## T-complex protein 1 subunit beta (CCT2) in Bos taurus [Q3ZBH0]

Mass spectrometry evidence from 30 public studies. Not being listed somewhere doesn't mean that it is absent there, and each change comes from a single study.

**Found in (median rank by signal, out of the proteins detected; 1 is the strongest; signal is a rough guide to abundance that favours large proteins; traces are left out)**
- MDBK cells (Bos taurus with Caprine alphaherpesvirus 1) | #39 of 3100 (1 study)
- MDBK cells | #42 of 3100 (1 study)
- rumen epithelium | #120 of 3000 (1 study)
- 8-12 cell embryo | #90 of 1600 (1 study)
- embryo | #110 of 1700 (1 study)
- granulosa cells | #180 of 4100 (1 study)
- arcuate nucleus | #190 of 4300 (1 study)
- anterior pituitary | #190 of 3800 (1 study)
- blastocyst | #150 of 2200 (2 studies, 120 to 180)
- peripheral blood lymphocytes | #150 of 1900 (1 study)
- myoblasts | #280 of 4800 (1 study)
- 4-6 cell embryo | #170 of 1600 (1 study)
- endometrial epithelial cells | #190 of 1700 (1 study)
- testis | #310 of 4400 (1 study)
- kidney | #350 of 5200 (1 study)
- cerebral cortex | #200 of 1200 (1 study)
- sperm | #250 of 1700 (3 studies, 210 to 420)
- oocytes | #170 of 700 (2 studies, 160 to 180)
- corpus luteum | #290 of 1700 (1 study)
- cumulus cells | #360 of 2100 (1 study)
- soft palate epithelial cells (Bos taurus with Foot-and-mouth disease virus) | #620 of 2400 (1 study)
- milk somatic cells | #500 of 1500 (1 study)
- skeletal muscle | #470 of 940 (1 study)
- submandibular gland | #920 of 3100 (1 study)

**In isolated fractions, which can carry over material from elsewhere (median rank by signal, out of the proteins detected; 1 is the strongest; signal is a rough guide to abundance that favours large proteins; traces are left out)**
- BL20 cells, extracellular vesicles (Bos taurus with Theileria annulata) | #43 of 810 (1 study)
- seminal plasma, extracellular vesicles | #120 of 1800 (1 study)
- lens cortex, insoluble fraction | #100 of 1200 (1 study)
- lens cortex, soluble fraction | #150 of 710 (1 study)
- fetal bovine serum, small extracellular vesicles | #190 of 800 (1 study)
- ovarian medulla, decellularized extracellular matrix | #480 of 2200 (1 study)
- uterine fluid, extracellular vesicles | #510 of 2100 (1 study)
- ovarian cortex, decellularized extracellular matrix | #500 of 1900 (1 study)
- oviduct, decellularized extracellular matrix | #700 of 2500 (1 study)

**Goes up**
- heat inactivation after EV depletion vs heat inactivation before EV depletion, in small extracellular vesicles isolated by ultracentrifugation from foetal bovine serum: 1.7x (n=3)

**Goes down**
- conventional differentiation medium vs undifferentiated myoblasts in myoblast medium, in primary bovine myoblast lines derived from skeletal muscle and expanded in culture: 1.4x (n=2)